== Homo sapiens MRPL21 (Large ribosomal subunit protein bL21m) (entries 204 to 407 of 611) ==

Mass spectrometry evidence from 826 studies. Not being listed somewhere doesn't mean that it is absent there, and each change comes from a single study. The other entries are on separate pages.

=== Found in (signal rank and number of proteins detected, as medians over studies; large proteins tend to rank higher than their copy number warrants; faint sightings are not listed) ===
- A549-ACE2 cells  rank 2400 of 5700 (2 studies, 1500 to 3300)
- HCC1937 cells  rank 2000 of 4100 (1 study)
- right ventricle myocardium  rank 1600 of 2600 (1 study)
- Ishikawa cells  rank 2600 of 6800 (1 study)
- AMO-1 cells  rank 2300 of 5300 (1 study)
- LS174T cells  rank 2500 of 6000 (1 study)
- KM12 cells  rank 2400 of 5500 (2 studies, 2200 to 2600)
- skin  rank 2300 of 5200 (3 studies, 2200 to 3200)
- internal thoracic artery endothelial cells  rank 1800 of 3000 (1 study)
- BT-20 cells  rank 2500 of 6000 (2 studies, 1800 to 3300)
- cultured cancer cells  rank 3000 of 8300 (1 study)
- Kasumi-1 cells  rank 2100 of 4200 (1 study)
- MM.1S cells  rank 2600 of 6100 (6 studies, 1500 to 3200)
- T24 cells  rank 2500 of 5700 (3 studies, 1800 to 3200)
- kidney tubules  rank 2300 of 5000 (1 study)
- THP-1 cells  rank 2300 of 5000 (12 studies, middle half 2000 to 2900)
- RMG-1 cells  rank 1700 of 2500 (1 study)
- SK-N-BE(2) cells (Homo sapiens with Human alphaherpesvirus 3)  rank 2500 of 5600 (1 study)
- brain microvascular endothelial cells  rank 2300 of 4900 (5 studies, 2300 to 5000)
- gingival fibroblasts (Homo sapiens with Human alphaherpesvirus 1)  rank 2400 of 5200 (1 study)
- diffuse intrinsic pontine glioma cells  rank 1900 of 3300 (1 study)
- adipose-derived stem cells  rank 1800 of 3100 (1 study)
- microglia  rank 2800 of 7200 (1 study)
- NUGC-4 cells  rank 1600 of 2300 (1 study)
- skeletal muscle fibers  rank 1900 of 3200 (1 study)
- A549-ACE2 cells (Homo sapiens with Severe acute respiratory syndrome coronavirus 2)  rank 2500 of 5700 (2 studies, 1700 to 3400)
- blastocyst  rank 2500 of 5800 (1 study)
- HUVEC  rank 2700 of 6500 (5 studies, 2000 to 3100)
- endothelial cells  rank 2200 of 4300 (1 study)
- PC-3 cells  rank 2700 of 6600 (6 studies, 1700 to 3900)
- colon goblet cells  rank 2800 of 6800 (1 study)
- SK-BR-3 cells  rank 1900 of 3200 (1 study)
- kidney  rank 2300 of 4500 (3 studies, 1500 to 2600)
- embryoid bodies  rank 2900 of 7200 (1 study)
- JSQ-3 cells  rank 1900 of 3300 (1 study)
- coronary artery endothelial cells  rank 2300 of 4700 (3 studies, 1600 to 2400)
- vertebra bone marrow  rank 2500 of 5400 (1 study)
- glioma stem cells  rank 2500 of 5300 (2 studies, 2000 to 2900)
- MDA-MB-231 cells  rank 2600 of 5800 (18 studies, middle half 2000 to 3600)
- EA.hy926 cells  rank 3000 of 7900 (2 studies, 2400 to 3600)
- SK-MEL-2 cells  rank 2700 of 6600 (1 study)
- NB1 cells  rank 3100 of 8300 (2 studies, 2300 to 3800)
- Caco-2 cells (Homo sapiens with Severe acute respiratory syndrome coronavirus 2)  rank 2400 of 4900 (3 studies, 2300 to 2900)
- A549 cells (Homo sapiens with Severe acute respiratory syndrome coronavirus 2)  rank 2300 of 4500 (3 studies, 1700 to 4000)
- iPSC-derived podocytes  rank 2000 of 3400 (1 study)
- HLE-B3 cells  rank 2300 of 4600 (1 study)
- heart  rank 2300 of 4300 (2 studies, 1900 to 2600)
- AML cells  rank 2600 of 5800 (4 studies, 1800 to 3500)
- acute myeloid leukemia cells  rank 2200 of 4300 (1 study)
- IGROV1 cells  rank 2500 of 5200 (1 study)
- RCC4 cells  rank 2700 of 6300 (1 study)
- trophectoderm-like cells  rank 3200 of 8600 (1 study)
- HT-1080 cells  rank 2800 of 6600 (4 studies, 2400 to 3100)
- iPSC-derived astrocytes (Homo sapiens with JC polyomavirus)  rank 3000 of 7600 (1 study)
- breast tumor  rank 2400 of 4700 (4 studies, 1600 to 2900)
- skin fibroblasts  rank 2600 of 5700 (3 studies, 1700 to 3200)
- olfactory mucosa  rank 2000 of 3300 (1 study)
- right atrial appendage  rank 2200 of 3900 (1 study)
- pancreatic islets  rank 2600 of 5800 (2 studies, 2500 to 2800)
- cardiac organoids  rank 2500 of 5200 (2 studies, 2400 to 2700)
- IMR-32 cells  rank 2000 of 3200 (1 study)
- A673 cells  rank 2700 of 5900 (2 studies, 2600 to 2800)
- A375 cells  rank 2700 of 6000 (12 studies, middle half 2300 to 3700)
- monocyte-derived macrophages  rank 2700 of 5800 (4 studies, 1900 to 3900)
- brainstem organoids  rank 1900 of 3000 (1 study)
- hepatocytes  rank 2600 of 5200 (1 study)
- tumor  rank 2800 of 6200 (1 study)
- CaOV3 cells  rank 2500 of 5000 (1 study)
- MD55A3 cells  rank 3100 of 7700 (1 study)
- anterior lens capsule  rank 2600 of 5500 (1 study)
- occipital artery  rank 2300 of 4200 (1 study)
- valve interstitial cells  rank 3100 of 7600 (1 study)
- colorectal tumor  rank 2800 of 6100 (3 studies, 2400 to 3600)
- tumor pericytes  rank 2700 of 5600 (1 study)
- Caco-2 cells  rank 2700 of 5700 (4 studies, 1600 to 3300)
- left ventricle myocardium  rank 1800 of 2700 (1 study)
- MO3.13 cells  rank 2000 of 3200 (1 study)
- heart left ventricle  rank 3000 of 6800 (2 studies, 2600 to 3300)
- iPSC-derived dopaminergic neurons  rank 3400 of 8800 (1 study)
- intestinal epithelial cell monolayers  rank 2700 of 5500 (1 study)
- fibroblasts (Homo sapiens with human cytomegalovirus)  rank 2900 of 6600 (1 study)
- colon organoids  rank 2600 of 5400 (2 studies, 1800 to 3500)
- Flp-In 293 cells  rank 3200 of 7700 (1 study)
- induced neurons  rank 3000 of 7000 (4 studies, 1500 to 4400)
- HSMM-C3 cells  rank 2300 of 4100 (1 study)
- low-grade serous ovarian cancer cells  rank 2100 of 3400 (1 study)
- LS1034 cells  rank 3200 of 7900 (1 study)
- osteoblasts  rank 3000 of 7100 (1 study)
- OE19 cells  rank 2100 of 3200 (1 study)
- OV231 cells  rank 3100 of 7200 (1 study)
- SW1990 cells  rank 3000 of 7000 (1 study)
- U2OS cells  rank 2800 of 5900 (16 studies, middle half 2200 to 3000)
- luminal progenitor cells  rank 2800 of 5800 (1 study)
- pericytes  rank 2900 of 6500 (1 study)
- olfactory neuroepithelial cells  rank 2000 of 2900 (1 study)
- SUM159PT cells  rank 2800 of 6000 (4 studies, 1900 to 3600)
- thyroid gland  rank 2400 of 4100 (2 studies, 2300 to 2400)
- olfactory bulb  rank 2100 of 3300 (1 study)
- Jurkat cells  rank 3000 of 6800 (9 studies, middle half 2100 to 3900)
- liver spheroids  rank 2800 of 5900 (1 study)
- SK-HEP-1 cells  rank 2200 of 3600 (1 study)
- left ventricle  rank 2800 of 5600 (4 studies, 2400 to 3900)
- C-28/I2 cells  rank 2300 of 3800 (1 study)
- kidney tubulointerstitium  rank 3100 of 6800 (1 study)
- mesangial cells  rank 3100 of 6800 (1 study)
- jejunal enterocytes  rank 2900 of 6200 (1 study)
- lymphoma cell lines  rank 3500 of 9100 (1 study)
- right atrium  rank 2700 of 5200 (2 studies)
- Hs 578T cells  rank 2800 of 5800 (1 study)
- enteroids  rank 3000 of 6300 (1 study)
- DLD-1 cells  rank 2800 of 5600 (6 studies, 2100 to 5100)
- Huh7 xenograft tumor (Homo sapiens with Mus musculus)  rank 2500 of 4400 (1 study)
- organotypic epidermis  rank 3100 of 6700 (1 study)
- pancreatic neuroendocrine neoplasm  rank 3100 of 7000 (1 study)
- colon cancer cells  rank 2900 of 6100 (1 study)
- ovarian tumor  rank 3400 of 8100 (2 studies, 3300 to 3500)
- stem cell-derived cerebral organoids  rank 2800 of 5600 (1 study)
- mesenchymal stem cells  rank 3100 of 6800 (3 studies, 1700 to 4600)
- EBC-1 cells  rank 3200 of 7100 (1 study)
- umbilical vein endothelial cells  rank 2900 of 5900 (3 studies, 2400 to 2900)
- HUVEC-CS cells  rank 2900 of 5900 (1 study)
- cerebral organoids  rank 3100 of 6800 (5 studies, 2500 to 4900)
- COR-L24 cells  rank 3500 of 8500 (1 study)
- NCI-H838 cells  rank 2100 of 3100 (1 study)
- SCC61 cells  rank 2200 of 3300 (1 study)
- astrocytes  rank 2600 of 4800 (2 studies, 1800 to 3400)
- SK-OV-3 cells  rank 2700 of 4900 (2 studies)
- OCI-AML3 cells  rank 2500 of 4100 (1 study)
- iPSC-derived macrophages  rank 3300 of 7200 (2 studies, 3000 to 3500)
- temporal artery  rank 2500 of 4200 (1 study)
- RPE1 cells  rank 2100 of 3000 (3 studies, 1700 to 2900)
- HFF-1 cells (Homo sapiens with Human betaherpesvirus 5)  rank 2700 of 5100 (1 study)
- WaGa cells (Homo sapiens with Merkel cell polyomavirus)  rank 2500 of 4200 (1 study)
- TIG-3 cells  rank 3100 of 6700 (1 study)
- iPSC-derived cardioids  rank 2600 of 4600 (1 study)
- K029A cells  rank 3100 of 6600 (1 study)
- bile duct  rank 2600 of 4600 (1 study)
- HAP1 cells  rank 3300 of 7100 (10 studies, middle half 2400 to 3800)
- cerebellum  rank 2400 of 3700 (1 study)
- glioblastoma cells  rank 3200 of 6800 (4 studies, 1700 to 4500)
- OECM-1 cells  rank 3200 of 6700 (1 study)
- pancreas  rank 3100 of 6200 (3 studies, 1500 to 3100)
- DAOY cells  rank 3000 of 5900 (2 studies, 2200 to 3800)
- WM239A cells  rank 3300 of 7200 (1 study)
- A431/CCKBR cells  rank 2300 of 3500 (1 study)
- HL-60 cells  rank 2900 of 5500 (4 studies, 840 to 3300)
- THP-1 macrophages (Homo sapiens with Vaccinia virus)  rank 3400 of 7200 (1 study)
- PNT1A cells  rank 2900 of 5300 (1 study)
- bone marrow mesenchymal stromal cells  rank 2800 of 4800 (2 studies, 1800 to 3700)
- BJ-5ta cells  rank 3200 of 6400 (1 study)
- dermal lymphatic endothelial cells  rank 2700 of 4600 (1 study)
- H9 embryonic stem cells  rank 2700 of 4600 (1 study)
- neuroblastoma cells  rank 2500 of 3800 (1 study)
- SEM cells  rank 3600 of 8100 (1 study)
- SK-MEL-28 cells  rank 3300 of 7000 (2 studies, 1800 to 4900)
- iPSC-derived cortical neurons  rank 2900 of 5500 (2 studies, 2200 to 3700)
- pericytes (Homo sapiens with Human immunodeficiency virus 1 with Severe acute respiratory syndrome coronavirus 2)  rank 3200 of 6500 (1 study)
- lung tumor  rank 3300 of 6800 (2 studies, 2700 to 3900)
- low-grade serous ovarian carcinoma cell lines  rank 3000 of 5500 (1 study)
- T-ALL cells  rank 3500 of 7500 (1 study)
- pancreatic stellate cells  rank 2600 of 4200 (1 study)
- U-87 MG cells  rank 3600 of 7900 (2 studies, 2600 to 4600)
- pericytes (Homo sapiens with Severe acute respiratory syndrome coronavirus 2)  rank 3300 of 6500 (1 study)
- liver  rank 2900 of 5200 (8 studies, middle half 2800 to 3100)
- HaCaT cells (Homo sapiens with Human alphaherpesvirus 1)  rank 3300 of 6600 (1 study)
- cervical squamous cell carcinoma cells  rank 3300 of 6300 (1 study)
- medulloblastoma tumor  rank 3700 of 8300 (1 study)
- lung  rank 3800 of 8800 (3 studies, 2900 to 6200)
- peripheral blood leukemia cells  rank 3100 of 5600 (3 studies, 2900 to 3400)
- MDA-MB-468 cells  rank 3000 of 5400 (4 studies, 1900 to 4200)
- midbrain organoids  rank 3300 of 6300 (1 study)
- foreskin fibroblasts  rank 3500 of 7200 (1 study)
- cancer cell lines  rank 3500 of 7300 (1 study)
- JeKo-1 cells  rank 3100 of 5500 (1 study)
- hESC-derived organoids  rank 3500 of 7200 (1 study)
- LNCaP AI cells  rank 3400 of 6700 (1 study)
- CD4+ CAR-T cells  rank 3000 of 5100 (1 study)
- bladder cancer cell lines  rank 2900 of 4900 (1 study)
- left atrium  rank 3000 of 5300 (1 study)
- H4 cells  rank 3000 of 5100 (1 study)
- colon  rank 2800 of 4400 (4 studies, 1200 to 2900)
- PEO1 cells  rank 3300 of 6300 (1 study)
- RKO cells  rank 3400 of 6500 (6 studies, 1500 to 4800)
- colorectal cancer organoids  rank 3400 of 6400 (1 study)
- bronchial epithelial cells  rank 2600 of 3700 (1 study)
- Huh7 cells (Homo sapiens with SARS coronavirus)  rank 3400 of 6500 (1 study)
- cultured breast cell line  rank 3600 of 6900 (1 study)
- JJN-3 cells  rank 3900 of 8400 (1 study)
- dentate gyrus  rank 3000 of 4900 (1 study)
- LGG275 astrocytoma cells  rank 3100 of 5300 (1 study)
- dermal microvascular endothelial cells  rank 3500 of 6700 (2 studies, 2600 to 4400)
- HBEC3-KT cells  rank 2900 of 4600 (1 study)
- fibroblasts (Homo sapiens with Murine respirovirus)  rank 3700 of 7300 (1 study)
- 1BR3-hTERT cells  rank 3700 of 7400 (1 study)
- hTERT RPE-1 cells  rank 3600 of 7100 (3 studies, 2200 to 3700)
- AC16 cells (Homo sapiens with Severe acute respiratory syndrome coronavirus 2)  rank 2900 of 4400 (1 study)
- bone marrow plasma cells  rank 3400 of 5900 (1 study)
- A-498 cells  rank 3800 of 7400 (1 study)
- BT-549 cells  rank 3700 of 7200 (2 studies, 2300 to 5200)
- intracellular in epithelial cells (Pseudomonas aeruginosa with Homo sapiens)  rank 2900 of 4200 (1 study)
- breast  rank 3600 of 6600 (2 studies, 2400 to 4800)
- exocrine pancreas  rank 3400 of 5800 (2 studies)
- NCI-H1568 cells  rank 3800 of 7200 (1 study)
- PLB-985 cells  rank 3400 of 5900 (1 study)